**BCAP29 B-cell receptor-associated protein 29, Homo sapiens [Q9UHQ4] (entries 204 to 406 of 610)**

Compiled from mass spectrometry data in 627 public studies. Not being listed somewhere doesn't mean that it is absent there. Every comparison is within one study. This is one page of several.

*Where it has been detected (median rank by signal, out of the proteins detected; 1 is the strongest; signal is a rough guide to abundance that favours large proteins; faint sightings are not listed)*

skeletal muscle — no. 2100 of 3700 (6 studies, 1200 to 2900)
limbal epithelial stem cells — no. 2200 of 4100 (1 study)
placental villi (Homo sapiens with Zika virus) — no. 1900 of 3200 (1 study)
placental villi — no. 1900 of 3200 (1 study)
HPAF-II cells — no. 1800 of 2700 (3 studies, 1200 to 1900)
bone marrow mesenchymal stem cells — no. 2500 of 5500 (2 studies, 2400 to 2700)
cerebral cortex — no. 2600 of 5500 (4 studies, 1200 to 3700)
MDA-MB-231 cells — no. 2700 of 6300 (16 studies, middle half 2100 to 3100)
SNU-C5 cells (Homo sapiens with Escherichia coli) — no. 3300 of 9100 (1 study)
intracellular in epithelial cells (Pseudomonas aeruginosa with Homo sapiens) — no. 2200 of 4200 (1 study)
blood — no. 2000 of 3400 (1 study)
white matter — no. 2100 of 3600 (1 study)
DKFZ-BT66 cells — no. 2600 of 5700 (1 study)
WI-38 cells — no. 1700 of 2500 (1 study)
NCI-H1975 cells — no. 3100 of 7900 (1 study)
esophagus — no. 2700 of 6000 (1 study)
diffuse intrinsic pontine glioma cells — no. 2100 of 3800 (1 study)
H1299 cells — no. 3000 of 7500 (2 studies, 1900 to 4100)
LNCaP AI cells — no. 2800 of 6700 (1 study)
HPNE cells — no. 2400 of 4900 (1 study)
PANC-1 cells — no. 3000 of 7200 (4 studies, 2200 to 3800)
THP-1 cells (Homo sapiens with Mycobacterium marinum) — no. 1900 of 3100 (1 study)
IMR-90 cells — no. 3200 of 8500 (1 study)
umbilical vein endothelial cells — no. 2700 of 5900 (3 studies, 1300 to 4400)
NCI-H1568 cells — no. 3000 of 7200 (1 study)
KM12 cells — no. 2300 of 4300 (1 study)
high-grade glioma — no. 2400 of 4600 (1 study)
urothelial tumoroids — no. 2200 of 3800 (1 study)
subcutaneous adipose tissue — no. 2200 of 3900 (2 studies, 1200 to 3200)
SaOS-2 cells — no. 3000 of 7000 (1 study)
Huh7 cells — no. 3100 of 7500 (8 studies, middle half 2600 to 4700)
RPTEC/TERT1 cells — no. 2200 of 4000 (1 study)
MFM223 and MDA-MB-231 cells — no. 3000 of 6900 (1 study)
myoblasts (Homo sapiens with Zika virus) — no. 2000 of 3300 (1 study)
entorhinal cortex — no. 2500 of 4800 (1 study)
LM2 cells — no. 3100 of 7400 (1 study)
Hs 766T cells — no. 1900 of 2700 (1 study)
OCI-AML2 cells — no. 2800 of 6100 (1 study)
pleura — no. 2700 of 5500 (1 study)
U2OS cells — no. 2900 of 6600 (10 studies, middle half 2200 to 4100)
cancer-associated fibroblasts — no. 3000 of 6700 (2 studies, 2400 to 3500)
Calu-3 cells — no. 3100 of 7400 (1 study)
THP-1 cells — no. 2800 of 6100 (6 studies, 2600 to 4000)
lung — no. 2700 of 5300 (4 studies, 1300 to 3100)
hippocampus — no. 2500 of 4800 (3 studies, 2200 to 2700)
iris — no. 1900 of 2800 (1 study)
KGN cells — no. 2300 of 4100 (3 studies, 1800 to 2800)
SNU-C5 cells — no. 3300 of 8000 (1 study)
THP-1 macrophages (Homo sapiens with Vaccinia virus) — no. 3100 of 7200 (1 study)
HT-29 cells — no. 3300 of 8000 (4 studies, 1600 to 5400)
pancreatic tumor — no. 3200 of 7600 (1 study)
SW1990 cells — no. 3100 of 7000 (1 study)
osteoblasts — no. 3100 of 7100 (1 study)
urothelial cells (Homo sapiens with BK polyomavirus) — no. 3200 of 7500 (1 study)
MM.1S cells — no. 2900 of 5900 (3 studies, 2600 to 4300)
Kasumi-1 cells — no. 2500 of 4500 (2 studies, 1800 to 3200)
KM12SM cells — no. 3000 of 6700 (1 study)
gastric cancer cell lines — no. 3200 of 7500 (1 study)
nasal mucosa — no. 2400 of 4000 (1 study)
CA1 region of hippocampus — no. 2700 of 5300 (1 study)
Calu-3 cells (Homo sapiens with Severe acute respiratory syndrome coronavirus 2) — no. 3200 of 7400 (2 studies, 2800 to 3600)
bone marrow stromal stem cells — no. 2300 of 3700 (1 study)
NB1 cells — no. 3400 of 8300 (2 studies, 2200 to 4700)
GP2d cells — no. 3100 of 6700 (1 study)
THP-1 macrophages — no. 2800 of 5500 (6 studies, 1600 to 3900)
urothelial cells — no. 3300 of 7500 (1 study)
RC-K8 cells — no. 3400 of 7800 (1 study)
OCI-Ly1 cells — no. 3400 of 7900 (1 study)
22Rv1 cells — no. 2700 of 5100 (3 studies, 2700 to 3700)
olfactory bulb — no. 2200 of 3300 (1 study)
myotubes — no. 2700 of 4800 (1 study)
carotid atherosclerotic plaque — no. 2600 of 4400 (1 study)
colon — no. 2500 of 4400 (2 studies, 2300 to 2800)
stem cell-derived cardiomyocyte aggregates — no. 2400 of 4000 (1 study)
adrenal gland — no. 3000 of 6300 (1 study)
ME-1 cells — no. 2900 of 5800 (1 study)
frontal cortex — no. 2900 of 5500 (2 studies, 2800 to 2900)
fibroblasts (Homo sapiens with human cytomegalovirus) — no. 3100 of 6600 (1 study)
MCF-7 cells — no. 3200 of 6600 (11 studies, middle half 2000 to 3700)
bladder cancer cell lines — no. 2700 of 4900 (1 study)
SH-SY5Y cells — no. 3400 of 7500 (10 studies, middle half 2900 to 4100)
induced pluripotent stem cells — no. 3500 of 8000 (3 studies, 3000 to 6100)
RERF-LC-KJ cells — no. 2200 of 3300 (1 study)
SIG-M5 cells — no. 3000 of 5800 (1 study)
ABC-1 cells — no. 2300 of 3300 (1 study)
CuFi-5 cells — no. 2400 of 3700 (1 study)
neural progenitor cells — no. 3200 of 6700 (2 studies, 1700 to 4700)
NB4 cells — no. 3000 of 6000 (1 study)
LNCaP cells — no. 3100 of 6400 (2 studies, 2700 to 3600)
MEL202 R625G-DEG cells — no. 3500 of 7900 (1 study)
aortic valve — no. 2400 of 3800 (1 study)
VCaP cells — no. 3300 of 7100 (1 study)
cancer cell lines — no. 3200 of 6600 (1 study)
SK-MEL-147 cells — no. 3500 of 8000 (1 study)
pelvis — no. 2900 of 5400 (1 study)
cervical squamous cell carcinoma cells — no. 3200 of 6300 (1 study)
A549 cells — no. 3400 of 7200 (13 studies, middle half 2500 to 3900)
MIA PaCa-2 cells — no. 3100 of 6100 (5 studies, 2400 to 3600)
low-grade serous ovarian cancer cells — no. 2300 of 3400 (1 study)
PC-3 cells — no. 3300 of 6900 (7 studies, 2500 to 5000)
DU145 cells — no. 3100 of 6000 (1 study)
A375 cells — no. 3100 of 6000 (7 studies, 1800 to 5600)
myoblasts — no. 2300 of 3400 (1 study)
K029A cells — no. 3300 of 6600 (1 study)
liver — no. 2800 of 4900 (11 studies, middle half 2500 to 3100)
293T cells (Homo sapiens with Severe acute respiratory syndrome coronavirus 2) — no. 3500 of 7600 (1 study)
HCT116 cells — no. 3300 of 6700 (10 studies, middle half 2900 to 3800)
H441 cells — no. 3500 of 7600 (3 studies, 1100 to 5200)
KG-1 cells — no. 3100 of 6000 (1 study)
KM12C cells — no. 3300 of 6800 (1 study)
AC16 cells — no. 3300 of 6500 (2 studies, 3100 to 3500)
A431 cells — no. 3600 of 8000 (2 studies, 3400 to 3900)
cholangiocytes — no. 3500 of 7500 (1 study)
RD cells — no. 3600 of 7700 (2 studies, 1900 to 5200)
OV81.2 cells — no. 3500 of 7200 (1 study)
CD4+ CAR-T cells — no. 2900 of 5100 (1 study)
SK-OV-3 cells — no. 2800 of 4800 (1 study)
T-REx-293 cells — no. 3900 of 8900 (1 study)
embryonic stem cells — no. 3900 of 9000 (3 studies, 2300 to 4500)
K562 cells — no. 3300 of 6200 (12 studies, middle half 2900 to 3700)
OVCAR-8 cells — no. 3400 of 6600 (1 study)
cardiac fibroblasts — no. 2600 of 3900 (1 study)
HEL92.1.7 cells — no. 3200 of 5800 (1 study)
monocyte-derived mature dendritic cells (Homo sapiens with Human alphaherpesvirus 2) — no. 2600 of 3800 (1 study)
brain microvascular endothelial cells — no. 3400 of 6500 (2 studies, 3100 to 3700)
SET-2 cells — no. 3200 of 5900 (1 study)
293T cells — no. 3700 of 7600 (1 study)
BLM cells — no. 3700 of 7700 (1 study)
HT-1080 cells — no. 3400 of 6600 (2 studies, 2500 to 4400)
dentate gyrus — no. 3000 of 4900 (1 study)
SUM159PT cells — no. 3200 of 5600 (3 studies, 2400 to 3600)
KBM-7 cells — no. 3700 of 7500 (1 study)
iPSC-derived microglia — no. 3500 of 6700 (2 studies, 2900 to 4200)
temporal cortex — no. 3000 of 4800 (2 studies)
pluripotent stem cell-derived neurons — no. 2800 of 4100 (1 study)
SKOV3-IP1 cells — no. 3400 of 6300 (1 study)
skull bone marrow — no. 2900 of 4300 (1 study)
PLB-985 cells — no. 3300 of 5900 (1 study)
skin — no. 2800 of 4300 (2 studies, 2300 to 3400)
EOL-1 cells — no. 3300 of 5900 (1 study)
bone marrow plasma cells — no. 3100 of 4900 (2 studies, 2200 to 3900)
SEM cells — no. 4000 of 8100 (1 study)
iPSC-derived neurons — no. 3700 of 6900 (5 studies, 2900 to 4000)
1321N1 cells — no. 4600 of 11000 (1 study)
ML-2 cells — no. 3400 of 5800 (1 study)
mammary xenograft tumor (Homo sapiens with Mus musculus) — no. 4000 of 8100 (1 study)
pancreatic duct-like organoids — no. 2900 of 4200 (1 study)
colorectal tumor — no. 4500 of 10000 (1 study)
kidney — no. 3300 of 5400 (2 studies, 2700 to 4000)
OVCAR-3 cells — no. 4200 of 8700 (2 studies, 2400 to 6000)
iPSC-derived macrophages — no. 3300 of 5300 (3 studies, 1900 to 6200)
HCCLM3 cells — no. 3400 of 5800 (1 study)
articular chondrocytes — no. 3800 of 7200 (1 study)
MOLM-13 cells — no. 3900 of 7600 (2 studies, 2600 to 5300)
SD-1 cells — no. 3400 of 5700 (1 study)
OCI-AML5 cells — no. 3500 of 5900 (1 study)
MD55A3 cells — no. 4000 of 7700 (1 study)
primary hepatocytes — no. 3300 of 5400 (2 studies, 3300 to 3400)
SKM-1 cells — no. 3500 of 6000 (1 study)
HAP1 cells — no. 3900 of 7100 (1 study)
HaCaT cells — no. 4200 of 8400 (3 studies, 2500 to 5900)
tonsil — no. 3200 of 5000 (1 study)
giant cell tumor of bone cells — no. 3900 of 7000 (1 study)
T24 cells — no. 4100 of 7700 (2 studies, 2900 to 5200)
HLE-B3 cells — no. 3100 of 4600 (1 study)
AML cells — no. 3600 of 6000 (3 studies, 2700 to 3600)
Panc 10.05 cells — no. 3400 of 5500 (1 study)
Caco-2 cells — no. 3900 of 7100 (2 studies)
A673 cells — no. 3700 of 6300 (1 study)
patient-derived tumoroids — no. 3800 of 6600 (1 study)
urinary bladder — no. 3200 of 4600 (1 study)
pancreas — no. 3700 of 6400 (2 studies, 3600 to 3900)
MDA-MB-468 cells — no. 3800 of 6700 (3 studies, 3300 to 4000)
Huh7 cells (Homo sapiens with SARS coronavirus) — no. 3800 of 6500 (1 study)
anterior lens capsule — no. 3500 of 5500 (1 study)
peripheral blood AML blasts — no. 3500 of 5500 (1 study)
Caco-2 cells (Homo sapiens with Severe acute respiratory syndrome coronavirus 2) — no. 3800 of 6300 (2 studies, 3600 to 3900)
T cells — no. 3500 of 5300 (2 studies)
enteroids — no. 3800 of 6300 (1 study)
melanoma — no. 4100 of 7400 (2 studies, 3600 to 4600)
MDA-MB-231-LM2 cells — no. 3600 of 5600 (1 study)
lymphoma cell lines — no. 4600 of 9100 (1 study)
microglia — no. 4100 of 7200 (1 study)
DLD-1 cells — no. 4600 of 9300 (2 studies, 3800 to 5500)
induced hepatocytes — no. 3700 of 5900 (1 study)
blood neutrophils — no. 3400 of 5000 (1 study)
HEK293 cells — no. 4300 of 7800 (12 studies, middle half 3500 to 4600)
TEX cells — no. 4000 of 6800 (1 study)
A549 cells (Homo sapiens with Influenza B virus) — no. 3500 of 5300 (1 study)
breast — no. 3900 of 6600 (2 studies, 2800 to 5100)
BE(2)-C cells — no. 4200 of 7400 (1 study)
U-937 cells — no. 3900 of 6500 (2 studies, 3900 to 4000)
osteosarcoma cells — no. 4100 of 7100 (1 study)
OECM-1 cells — no. 4000 of 6700 (1 study)
colon mucosa — no. 3400 of 4900 (1 study)
leukemic stem/progenitor cells — no. 4300 of 7800 (1 study)
A549-ACE2 cells (Homo sapiens with Severe acute respiratory syndrome-related coronavirus) — no. 3700 of 5700 (1 study)
pancreatic cancer cells — no. 4200 of 7000 (2 studies, 2900 to 5400)
Ewing sarcoma cells — no. 4300 of 7300 (1 study)
vertebra bone marrow — no. 3700 of 5400 (1 study)
induced neurons — no. 4400 of 7600 (3 studies, 4000 to 4800)
MOLT-4 cells — no. 3900 of 6100 (1 study)
LM3 cells — no. 3700 of 5300 (1 study)